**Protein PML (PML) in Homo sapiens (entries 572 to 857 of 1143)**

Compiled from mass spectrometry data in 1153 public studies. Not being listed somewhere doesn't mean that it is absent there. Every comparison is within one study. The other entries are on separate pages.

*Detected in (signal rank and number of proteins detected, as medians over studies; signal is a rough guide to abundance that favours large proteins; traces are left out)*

• H441 cells; #2900 of 7600 (3 studies, 1200 to 3100)
• COR-L24 cells; #3000 of 8500 (1 study)
• A375R cells; #2500 of 5600 (1 study)
• HCT116 cells; #2700 of 6700 (18 studies, middle half 2400 to 3100)
• MKL-1 cells (Homo sapiens with Merkel cell polyomavirus); #2100 of 3900 (1 study)
• cardiac organoids; #2400 of 5100 (2 studies, 2200 to 2600)
• interventricular septum; #2500 of 5400 (1 study)
• femoral artery; #2000 of 3600 (1 study)
• SH-SY5Y cells; #2900 of 7500 (12 studies, middle half 2500 to 3400)
• cerebral organoids; #2700 of 6500 (6 studies, 1600 to 3500)
• brain; #2600 of 5700 (2 studies, 2300 to 2800)
• OE33 cells; #2500 of 5500 (1 study)
• trophoblast stem cells; #2400 of 5200 (2 studies, 2300 to 2600)
• stem cell-derived cardiomyocyte aggregates; #2100 of 4000 (1 study)
• HEK293T cells; #2700 of 6300 (28 studies, middle half 2200 to 3500)
• MV4-11 cells; #2800 of 6700 (5 studies, 1900 to 3900)
• AsPC-1 cells; #2100 of 4000 (3 studies, 1100 to 2300)
• SUIT-2 cells; #1700 of 2500 (1 study)
• HEK293 cells; #2900 of 7000 (33 studies, middle half 2300 to 3300)
• pancreatic cancer cells; #2700 of 6300 (3 studies, 1500 to 5100)
• A549 cells (Homo sapiens with Influenza A virus); #3200 of 8600 (3 studies, 2300 to 3200)
• Caco-2 cells (Homo sapiens with Severe acute respiratory syndrome coronavirus 2); #2500 of 5200 (3 studies, 1600 to 3000)
• transplanted colon organoids; #2400 of 4700 (1 study)
• hepatocyte spheroids; #2100 of 3400 (2 studies, 2000 to 2100)
• retinal pigment epithelium; #3000 of 7100 (1 study)
• anterior lens capsule; #2600 of 5500 (1 study)
• stem cell-derived islets; #2400 of 4700 (1 study)
• aortic valve; #2200 of 3800 (1 study)
• iPSC-derived myoblasts; #2700 of 5700 (1 study)
• patient-derived tumoroids; #2900 of 6600 (1 study)
• H9 embryonic stem cells; #2400 of 4600 (1 study)
• left ventricle; #2700 of 5600 (4 studies, 1800 to 3000)
• HSC-6 cells; #2100 of 3200 (1 study)
• hepatocytes; #2400 of 4500 (5 studies, 2000 to 2700)
• cortical organoids; #2600 of 4900 (3 studies, 1900 to 3600)
• intestinal organoid monolayers (Homo sapiens with microbial community); #2900 of 6300 (1 study)
• Ramos cells; #2700 of 5500 (4 studies, 2100 to 2800)
• MelJuSo cells; #2600 of 5000 (2 studies, 1400 to 3900)
• NT2-D1 cells; #2600 of 4800 (1 study)
• adipocytes; #2300 of 3700 (2 studies, 1900 to 2600)
• MO3.13 cells; #2100 of 3100 (1 study)
• HepG2 cells; #3100 of 7000 (16 studies, middle half 2800 to 4100)
• BeWo b30 cells; #2400 of 4000 (1 study)
• primary hepatocytes; #2700 of 5400 (2 studies, 2700 to 2800)
• prostate cancer cells; #3400 of 8400 (2 studies, 2400 to 4400)
• rectal cancer; #2400 of 4000 (1 study)
• OVSAHO cells; #2600 of 5000 (1 study)
• GP2d cells; #3000 of 6200 (1 study)
• 2102Ep cells; #2100 of 3200 (1 study)
• Huh7 cells; #3300 of 7500 (8 studies, middle half 2300 to 3900)
• PEO1 cells; #3000 of 6300 (1 study)
• brain organoids (Homo sapiens with Oropouche virus); #2800 of 5200 (1 study)
• prefrontal cortex; #3600 of 8500 (1 study)
• H1299 cells; #3300 of 7300 (3 studies, 1700 to 4500)
• SW48 cells; #2200 of 3400 (1 study)
• high-grade glioma; #2300 of 3500 (2 studies, 1600 to 2900)
• stratum corneum; #2300 of 3500 (1 study)
• iPSC-derived podocytes; #2300 of 3400 (1 study)
• A549 cells; #3200 of 6900 (17 studies, middle half 2900 to 3800)
• KM12C cells; #3200 of 6800 (1 study)
• cancer cell lines; #3200 of 6900 (2 studies, 3000 to 3500)
• telencephalic organoids; #3000 of 5900 (1 study)
• trophectoderm-like cells; #3600 of 8600 (1 study)
• kidney organoids; #2400 of 3800 (2 studies, 2000 to 2900)
• cerebral cortex; #2900 of 5600 (3 studies, 2900 to 3500)
• 2-cell embryo; #3100 of 6100 (1 study)
• SW620 cells; #3200 of 6700 (4 studies, 2200 to 3500)
• colon goblet cells; #3300 of 6800 (1 study)
• intestinal epithelial cell monolayers; #2900 of 5500 (1 study)
• hESC-derived organoids; #3400 of 7200 (1 study)
• 22Rv1 cells; #3000 of 5800 (2 studies, 1600 to 4500)
• LS174T cells; #3100 of 6000 (1 study)
• HEK293 Flp-In cells; #3700 of 8400 (1 study)
• white matter; #3300 of 6900 (1 study)
• iPSC-derived cardiac cells; #3300 of 6800 (1 study)
• HEK293A cells; #2700 of 4400 (1 study)
• BT-474 cells; #3100 of 5800 (4 studies, 2300 to 4000)
• mature monocyte-derived dendritic cells (Homo sapiens with human herpesvirus 1); #2500 of 3800 (1 study)
• heart; #2700 of 4400 (2 studies, 2600 to 2800)
• A549 cells (Homo sapiens with Simian adenovirus Y25 with Severe acute respiratory syndrome coronavirus 2); #3300 of 6400 (1 study)
• SW480 cells; #3400 of 6900 (7 studies, 2000 to 3800)
• UM-UC-3 cells; #3000 of 5200 (1 study)
• HUVEC-CS cells; #3200 of 5900 (1 study)
• neuroblastoma cells; #2600 of 3800 (1 study)
• DLD-1 cells; #3400 of 6600 (5 studies, 1600 to 4200)
• germinal vesicle oocytes; #3200 of 6000 (1 study)
• iPSC-derived cardiomyocytes; #3300 of 6200 (5 studies, 2000 to 3800)
• stem cell-derived cerebral organoids; #3100 of 5600 (1 study)
• OVCAR-8 cells; #3300 of 6300 (2 studies, 3000 to 3700)
• T-REx-293 cells; #4000 of 8900 (1 study)
• AGS cells; #3100 of 5300 (3 studies, 2900 to 3400)
• KM12L4a cells; #3200 of 5600 (1 study)
• colorectal cancer organoids; #3400 of 6300 (2 studies, 3200 to 3500)
• ES-2 cells; #3000 of 4800 (1 study)
• ERα-CALUX cells; #3000 of 4700 (1 study)
• iPSC-derived neurons; #3500 of 6800 (6 studies, 2900 to 4600)
• HEK293T cells (Homo sapiens with Severe acute respiratory syndrome coronavirus 2); #3100 of 5200 (1 study)
• NIH:OVCAR-3 cells; #3000 of 4900 (1 study)
• LNCaP cells; #3400 of 6300 (5 studies, 1400 to 4100)
• neural stem cells; #4000 of 8400 (2 studies, 3900 to 4100)
• HepAD38 cells; #2900 of 4400 (1 study)
• NCI-H2030 cells; #3300 of 5600 (2 studies, 2900 to 3700)
• Huh7 cells (Homo sapiens with SARS coronavirus); #3500 of 6500 (1 study)
• Flp-In 293 cells; #3900 of 7700 (1 study)
• OKF6/TERT1 cells; #2900 of 4100 (1 study)
• OVCAR-3 cells; #4200 of 8700 (2 studies, 3700 to 4700)
• iPSC-derived midbrain dopaminergic neurons; #3800 of 6800 (2 studies, 3000 to 4600)
• LNCaP AI cells; #3800 of 6700 (1 study)
• KM12 cells; #3400 of 5500 (2 studies, 2800 to 4000)
• Huh7 cells (Homo sapiens with MERS coronavirus); #3800 of 6900 (1 study)
• A549-hACE2 cells; #3800 of 6700 (1 study)
• NCI-H660 cells; #4600 of 9500 (1 study)
• perirhinal cortex; #3300 of 4900 (1 study)
• A549-hACE2 cells (Homo sapiens with Severe acute respiratory syndrome coronavirus 2); #3900 of 6700 (1 study)
• SK-N-BE(2) cells (Homo sapiens with Human alphaherpesvirus 3); #3500 of 5600 (1 study)
• differentiated neural progenitor cells; #3700 of 5900 (1 study)
• IGROV1 cells; #3400 of 5200 (1 study)
• EGI-1 cells; #3700 of 5800 (1 study)
• Ishikawa cells; #4000 of 6800 (1 study)
• QBI-293 cells; #4000 of 7000 (1 study)
• KM12SM cells; #4000 of 6700 (1 study)
• OV231 cells; #4200 of 7200 (1 study)
• SW1463 cells; #4700 of 8600 (1 study)
• mammary xenograft tumor (Homo sapiens with Mus musculus); #4600 of 8100 (1 study)
• hippocampus; #3700 of 5300 (1 study)
• CA1 region of hippocampus; #3700 of 5300 (1 study)
• pluripotent stem cells; #3800 of 5600 (1 study)
• SK-N-BE(2) cells; #4200 of 6600 (2 studies, 3500 to 4900)
• iPSC-derived dopaminergic neurons; #4800 of 8800 (1 study)
• BE(2)-C cells; #4500 of 7400 (1 study)
• OV81.2 cells; #5000 of 7200 (1 study)

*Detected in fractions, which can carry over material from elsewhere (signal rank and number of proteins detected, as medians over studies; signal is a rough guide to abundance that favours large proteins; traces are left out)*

• NCI-H358 tumoroids, extracellular matrix extract; #230 of 2500 (1 study)
• glomerulus, extracellular matrix-enriched fraction; #160 of 1100 (1 study)
• coronary artery endothelial cells, nucleus; #170 of 1200 (1 study)
• breast, extracellular matrix; #130 of 540 (1 study)
• HL-60 cells, nucleus; #230 of 1600 (2 studies, 220 to 240)
• foreskin fibroblasts, nucleus; #390 of 4500 (1 study)
• trophectoderm stem cells, cell surface; #200 of 1000 (1 study)
• engineered vascular tissue, ECM-enriched extract (guanidine); #580 of 7800 (1 study)
• cerebral cortex, microvessels; #510 of 6100 (1 study)
• fibroblasts, nucleus (Homo sapiens with Murine respirovirus); #720 of 6600 (1 study)
• NCI-H358 cells in decellularized lung scaffold, extracellular matrix extract (Homo sapiens with Rattus norvegicus); #500 of 3000 (1 study)
• kidney tubulointerstitium, extracellular matrix-enriched fraction; #360 of 1500 (1 study)
• MDA-MB-231 cells, nucleus; #710 of 4600 (1 study)
• fibroblasts, mitochondria; #530 of 2300 (1 study)
• fibroblasts, nucleus; #900 of 6600 (1 study)
• N/TERT keratinocytes, cell surface; #600 of 2800 (1 study)
• nasal epithelial cells, mucus; #730 of 4000 (1 study)
• pancreatic cancer cell lines, nucleus; #690 of 2800 (1 study)
• bronchial epithelial cells, mucus; #820 of 4000 (1 study)
• engineered vascular tissue, soluble extract; #1200 of 8100 (1 study)
• RPMI 8226 cells, cell surface; #780 of 3400 (1 study)
• BxPC-3 cells, culture medium; #690 of 2600 (1 study)
• MDS-L cells, nucleus; #700 of 2400 (1 study)
• HEK293F cells, nucleus; #1000 of 5100 (1 study)
• KBM-7 cells, chromatin; #830 of 3200 (1 study)
• brain microvascular endothelial cells, extracellular vesicles; #790 of 2900 (1 study)
• K562 cells, NP-40-soluble fraction; #1100 of 5400 (1 study)
• HCT116 cells, nucleus; #780 of 2700 (1 study)
• H1299 cells, nuclear inclusions; #890 of 3300 (1 study)
• HEK293 cells, chromatin; #1100 of 4500 (1 study)
• U2OS cells, chromatin; #1000 of 3600 (2 studies, 850 to 1200)
• SU-DHL-5 cells, chromatin; #1000 of 3400 (1 study)
• RPE1 cells, chromatin; #1200 of 4600 (1 study)
• glioblastoma cells, mitochondria-associated membranes; #1600 of 7500 (1 study)
• HEK293T cells, microsomes; #1600 of 6400 (1 study)
• IMR-90 cells, soluble fraction; #1700 of 7100 (1 study)
• LS1034 cells, culture medium; #1700 of 5700 (1 study)
• metastatic melanoma tissue, extracellular vesicles; #1800 of 6000 (1 study)

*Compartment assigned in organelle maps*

• cytosol; U2OS cells, Flp-In 293 cells, HaCaT cells, CFBE41o- cells, A549 cells
• nucleus; NCI-H1568 cells, NCI-H1975 cells, NCI-H2009 cells, NCI-H727 cells, SGBS preadipocytes

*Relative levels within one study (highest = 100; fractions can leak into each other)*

• upper aerodigestive tract cancer cell lines 100, kidney cancer cell lines 61, thyroid cancer cells 53, pancreas cancer cell lines 51, down to endometrium cancer cell lines 18
• HCC1187 cells 100, HCC1569 cells 76, HCC70 cells 65, BT-549 cells 64, down to SK-BR-3 cells 33
• SUM149PT cells 100, HCC38 cells 87, BT-20 cells 80, MDA-MB-157 cells 74, down to CAL-51 cells 37
• hepatic stellate cells 100, Kupffer cells 90, liver sinusoidal endothelial cells 73, hepatocytes 11
• foreskin fibroblasts 100, embryoid bodies 58, induced pluripotent stem cells 50
• HT-29 cells 100, induced pluripotent stem cells 95, RKO cells 55
• ME-1 cells 100, UT-7 cells 92, KG-1 cells 76, KG-1a cells 72, down to OCI-AML5 cells 20
• RPMI-7951 cells 100, SK-MEL-3 cells 88, G-361 cells 78, A375 cells 39, down to SH-4 cells 15
• SU.86.86 cells 100, KYSE-270 cells 72, TT cells 28, COR-L24 cells 13
• HUVEC 100, iPSC-derived endothelial cells 36, induced pluripotent stem cells 12
• CAL-33 cells 100, Jurkat cells 80, SK-N-AS cells 54, HEK293T cells 33
• stromal vascular fraction 100, white adipose tissue 46, adipocytes 10
• RPE1 cells 100, U2OS cells 94, HCT116 cells 46, HEK293T cells 42
• SNU-387 cells 100, SNU-182 cells 28, PH5CH hepatocytes 26, HLF cells 22, down to HepG2 cells 9
• A431 cells 100, Jurkat cells 75, SK-MEL-147 cells 65, LPS141 cells 61, down to MCF7 cells 22
• Panc 10.05 cells 100, SW1990 cells 72, AsPC-1 cells 31, PANC-1 cells 23, down to HPAC cells 18
• GAMG cells 100, Jurkat cells 60, K562 cells 33, HEK293 cells 24, down to MCF7 cells 8
• SNU-387 cells 100, PH5CH-LTm cells 38, SNU-182 cells 29, PH5CH cells 26, down to HepG2 cells 9
• GIN28 cells 100, GIN8 cells 49, GIN31 cells 24, astrocytes 8
• SK-OV-3 cells 100, CaOV3 cells 93, JHOC-5 cells 85, KURAMOCHI cells 65, down to IGROV1 cells 20
• MOLM-16 cells 100, K562 cells 41, NOMO-1 cells 16
• fractions of HEK293T cells: microsomes 100, REEP5-positive ER membrane vesicles 53, whole 52

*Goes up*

• human 1BR3-hTERT immortalized fibroblasts; 6 Gy irradiation (48 h) vs untreated, in PBRM1 knockout cells: 1.7-fold (n=2)
• human A1847 ovarian cancer cells; dBET6-resistant vs parental: 2.6-fold (n=4)
• human A549 lung carcinoma cells (lysate); actinomycin D + nutlin-3a vs untreated: 3.8-fold (n=3)
• human A549 cells; NS1 G184R vs NS1 G184 virus (S103/I106 background): 1.6-fold (n=6)
• human A549 cells; NS1 G184R vs NS1 G184 virus (F103/M106 background): 1.7-fold (n=6)
• human A549 cells; NS1 G184R vs NS1 G184 virus (dsRNA-binding mutant, F103/M106 background): 3.6-fold (n=6)
• human A549 cells expressing doxycycline-induced V5-tagged proteins; IFNα (500 U/ml, 16 h) vs no IFNα, in V5-EGFP expressing cells: quantified only in EGFP IFN (n=3)
• human A549 cells with doxycycline-induced expression of a V5-tagged protein; interferon alpha (500 U/mL, 16 h) vs untreated, in eGFP-expressing cells: 6.5-fold (n=3)
• human A549 lung adenocarcinoma cells; bleomycin (60 ug/mL, 72 h) vs DMSO control: 1.8-fold (n=5)
• human A549 cells; influenza A virus infection (18 h) vs mock: 2.1-fold (n=3)
• human A549 lung carcinoma cells; cisplatin vs dimethylformamide vehicle: 1.6-fold (n=5)
• human A549 lung epithelial cells carrying an ISG15-promoter Renilla reporter (AIR cells); wild-type IFN-beta 10x vs mock: 4.7-fold (n=3)
• human A549 lung epithelial cells carrying an ISG15-promoter Renilla reporter (AIR cells); IFN-beta deltaS13 1x vs mock: 3.6-fold (n=3)
• human A549 lung epithelial cells carrying an ISG15-promoter Renilla reporter (AIR cells); IFN-beta deltaS13 10x vs mock: 7.1-fold (n=3)
• human A549 lung epithelial cells carrying an ISG15-promoter Renilla reporter (AIR cells); IFN-beta deltaS13 vs wild-type IFN-beta, both at 1x dose: 2.2-fold (n=3)
• primary human alveolar type 2 epithelial cells cultured in decellularized human lung slices (newly synthesized proteins); TGF-β1 (2 ng/ml, days 7-13) vs untreated, both at day 13: 1.9-fold (n=4)
• human stem cell-derived lung alveolar type II epithelial cells; nsp15 H235A EndoU mutant vs wild-type SARS-CoV-2 (48 h): 1.6-fold (n=3)
• human stem cell-derived lung alveolar type II epithelial cells; nsp15 H235A EndoU mutant vs wild-type SARS-CoV-2 (72 h): 2.8-fold (n=3)
• human stem cell-derived lung alveolar type II epithelial cells; nsp15 K290A EndoU mutant vs wild-type SARS-CoV-2 (72 h): 3.4-fold (n=3)
• ascending colon biopsies from pediatric patients; Crohn's disease affected area vs control: 3.6-fold (n=32)
• ascending colon biopsies from pediatric patients; ulcerative colitis affected area vs control: 2.9-fold (n=30)
• human ASC/TERT1 adipose-derived mesenchymal stem cells carrying an empty vector; osteogenic induction for 14 days vs growth medium (day 0), mock control cells: 1.7-fold (n=3)
• human ASC/TERT1 adipose-derived mesenchymal stem cells carrying a control shRNA vector; osteogenic induction for 14 days vs growth medium (day 0), control shRNA cells: 1.6-fold (n=3)
• immortalized fetal human astrocytes (SV40); interferon-gamma vs untreated: 2.2-fold (n=3)
• chromatin fraction of human BLaER1 cells; 24 h after induction vs uninduced, both DMSO vehicle: 1.5-fold (n=3)
• cultured human brain endothelial cells; interferon gamma vs untreated: 2-fold (n=3)
• human BT-12 atypical teratoid/rhabdoid tumor cells; KIF3A knockdown vs control siRNA: 1.8-fold (n=4)
• human Caco-2 cells; TNFa-mix vs untreated: 2.1-fold (n=6)
• human Caco-2 cells; SARS-CoV-2 infection (24 h) vs mock: 1.4-fold (n=3)
• human Calu-3 lung adenocarcinoma cells; ancestral SARS-CoV-2 (3 days) vs UV-inactivated ancestral virus: 1.9-fold (n=3)
• human Calu-3 lung adenocarcinoma cells; ancestral SARS-CoV-2 (3 days) vs not infected: 1.9-fold (n=3)
• human Calu-3 lung adenocarcinoma cells; alpha variant SARS-CoV-2 (3 days) vs not infected: 1.9-fold (n=3)
• human Calu-3 lung adenocarcinoma cells; ancestral SARS-CoV-2 (7 days) vs UV-inactivated ancestral virus: 1.7-fold (n=3); this study has 2 more such comparisons
• primary human CD4 T cells; 100 U interferon-beta vs vehicle at time point 7: 2-fold (n=4)
• primary human CD4 T cells; 1000 U interferon-beta vs vehicle at time point 7: 2-fold (n=4)
• chronically stimulated human primary CD8+ T cells expanded in culture; TWS119 (7 µmol/L) vs DMSO: 1.5-fold (n=3)
• formalin-fixed paraffin-embedded tissue from colorectal cancer patients; primary colorectal cancer tumour vs normal colon tissue: 2.5-fold (n=16)
• colorectal cancer patient-derived organoid cells expanded in culture; interferon gamma (600 ng/ml, 48 h) vs DMSO vehicle control: 4-fold (n=3)
• colorectal adenocarcinoma tissue of colorectal cancer patients vs colonic mucosa of colorectal cancer patients; colorectal adenocarcinoma vs matched benign colonic mucosa: 2.2-fold (n=15)
• human CRL-1620 brain cancer cells; Plasmax vs EMEM culture medium: 1.6-fold (n=3)
• pan-cytokeratin-positive keratinocytes laser-microdissected from FFPE skin biopsies of people; DRESS vs healthy skin: 2.8-fold (n=5)
• pan-cytokeratin-positive keratinocytes laser-microdissected from FFPE skin biopsies of people; toxic epidermal necrolysis vs healthy skin: 3.7-fold (n=5)
• esophageal biopsies from people; active eosinophilic esophagitis vs controls without active disease: 1.9-fold (n=15)
• esophageal epithelial biopsies from adults; eosinophilic esophagitis vs healthy control: 1.5-fold (n=10)
• microdissected parenchymal regions of pancreas from pancreatic ductal adenocarcinoma patients; neoplastic parenchyma vs histologically healthy acinar parenchyma: 1.7-fold (n=9)
• human gingival fibroblasts cultured in vitro; HSV-1 infection 36 h vs 0 h: 1.6-fold (n=3)
• human gingival fibroblasts cultured in vitro; HSV-1 infection 48 h vs 0 h: 1.8-fold (n=3)
• human gingival fibroblasts cultured in vitro; HSV-1 infection 72 h vs 0 h: 2-fold (n=3)
• human GSC456 glioblastoma stem cells; YRDC knockdown vs control knockdown, both in high threonine medium: 1.5-fold (n=4)
• human HaCaT keratinocyte cell pellets; IL-1β vs vehicle control: 1.9-fold (n=5)
• human HaCaT keratinocytes; TNF-α (10 ng/ml) vs untreated: 2.1-fold (n=6)
• human HAP1 cells; USP18 knockout vs wild type, both treated with IFN: quantified only in KO + IFN (n=3)
• human HAP1 cells; IFNα2a vs untreated, in USP18 knockout: quantified only in KO + IFN (n=3)
• human HAP1 cells; NAA35 knockout vs wild type: 4.6-fold (n=4)
• human HAP1 wild-type cells; IFNγ vs untreated: 2.7-fold (n=3)
• human HAP1 TAP2 knockout cells; IFNγ vs untreated, in TAP2 knockout cells: 2.1-fold (n=3)
• human HCC827 lung adenocarcinoma cells; gefitinib-resistant HCC827/GR vs parental HCC827: 1.6-fold (n=3)
• human HCCLM3 hepatocellular carcinoma cells; TGFB1 (10 ng/mL, 48 h) vs untreated: 1.7-fold (n=3)
• human HCT116 colorectal cancer cells; CSC-enriched spheroids in serum-free 3D culture vs adherent parental cells in serum-containing medium: 3-fold (n=3)
• human HEK293 wild-type cells; hypoxia (1% O2, 1 week) vs normoxia (21% O2): 2.7-fold (n=3)
• human HFF-1 foreskin fibroblasts; HCMV infection (48 h) vs mock, in wild-type cells: 2-fold (n=4)
• human HFF-1 foreskin fibroblasts; HCMV infection (72 h) vs mock, in wild-type cells: 1.5-fold (n=4)
• human HFF-1 foreskin fibroblasts; HCMV infection (48 h) vs mock, in ZAP knockout cells: 1.8-fold (n=4)
• human HT-29 colorectal adenocarcinoma cells; 25 µM mitragynine (24 h) vs DMSO vehicle: 2.7-fold (n=5)
• human HT-29 colorectal adenocarcinoma cells; 50 µM mitragynine (24 h) vs DMSO vehicle: 1.8-fold (n=5)
• human hTERT RPE-1 retinal pigment epithelial cells; ionizing radiation-induced senescence vs proliferating cells: 2.3-fold (n=4)
• ionizing radiation-induced senescent human hTERT RPE-1 cells; PRDX6 siRNA vs non-targeting siRNA, in senescent cells: 1.6-fold (n=8)
• cultured human umbilical vein endothelial cells; interferon gamma vs untreated: 1.8-fold (n=3)
• human imBMEP-A immortalized bone marrow erythroid progenitor cells; day 7 vs day 0 of differentiation: 2.9-fold (n=8)
• infrarenal abdominal aorta tissue from human adults; aneurysm tissue without thrombus vs control aorta: 2.8-fold (n=5)
• laser-microdissected inner epidermis (excluding stratum corneum) of human skin biopsies; lesional psoriasis skin vs healthy control skin: 1.8-fold (n=8)
• intestinal biopsies (ileum or colon) from newly diagnosed, treatment-naive patients and healthy controls; Crohn's disease vs healthy control: 2.2-fold (n=67)
• human induced pluripotent stem cells differentiated into keratinocytes in culture; day 17 of differentiation vs day 0: 1.8-fold (n=5)
• human induced pluripotent stem cells differentiated into keratinocytes in culture; passage 0 vs day 17 of differentiation: 2.1-fold (n=5)
• macrophages differentiated from human induced pluripotent stem cells; IFNγ plus LPS (48 h) vs untreated: 4.6-fold (n=3)
• macrophages differentiated from human induced pluripotent stem cells; IFNγ plus LPS vs IL-4 (48 h): 4.8-fold (n=3)
• human NGN3-inducible iPSC-derived neurons (NGN3m line) differentiated in culture; day 1 vs day 0 of doxycycline-induced NGN3 differentiation: 1.5-fold (n=3)
• human jejunal enteroids derived from adult stem cells; basal-out suspension culture vs Matrigel culture, both in differentiation medium for 6 days: 1.8-fold (n=4)
• human jejunal enteroids derived from adult stem cells; apical-out suspension culture vs Matrigel culture, both in differentiation medium for 6 days: 1.8-fold (n=4)
• human JeKo-1 mantle cell lymphoma cells with CRISPR activation; CTL019 CAR-T cells (3 days) vs no CAR-T cells, non-targeting control: 1.9-fold (n=3)
• formalin-fixed paraffin-embedded kidney transplant biopsies from patients; polyomavirus BK nephropathy vs stable graft function control: quantified only in BK nephropathy (n=5, technical repeats)
• immune cell-depleted cell pellets (tumor, hepatocyte and stromal cells) from liver tissue of patients with hepatocellular carcinoma; hepatocellular carcinoma tumor vs adjacent non-tumorous liver: 1.7-fold (n=29)
• RIPA-soluble protein fraction of human liver tissue; severe alcohol-related hepatitis vs healthy liver: quantified only in Alcoholic hepatitis (n=11)
• RIPA-soluble protein fraction of human liver tissue; alcohol-related cirrhosis vs healthy liver: quantified only in Cirrhosis (n=11)
• liver biopsies from adults; NASH vs healthy liver: quantified only in NASH (n=4)
• monocyte-derived myeloid cells from healthy human blood donors vs monocytes from healthy human blood donors; M1 macrophages vs monocytes: 3-fold (n=3)
• human MCF10A cells; TGF-β1 (10 days) vs untreated: 1.6-fold (n=2)
• human MCF-7 breast cancer cells FACS-sorted from 3D spheroids; co-culture with neural progenitor cells vs spheroids alone: 1.4-fold (n=4)
• human MD55A3 melanoma cells; IFNγ (250 U/ml, 48 h) vs untreated: 4.5-fold (n=2)
• human MDA-MB-231 breast cancer cells; palbociclib (7 days) vs DMSO, in serum-containing medium: 1.9-fold (n=2)
• human MDA-MB-231 breast cancer cells; palbociclib (7 days) vs DMSO, serum-free medium for the last 24 h: 1.7-fold (n=3)
• human MDA-MB-231 triple-negative breast cancer cells; radioresistant vs parental (radiosensitive): 2.1-fold (n=3)
• human MHH-ES-1 Ewing sarcoma cells with doxycycline-inducible EWSR1-FLI1 shRNA; doxycycline-induced EWSR1-FLI1 knockdown vs untreated: 2.3-fold (n=3)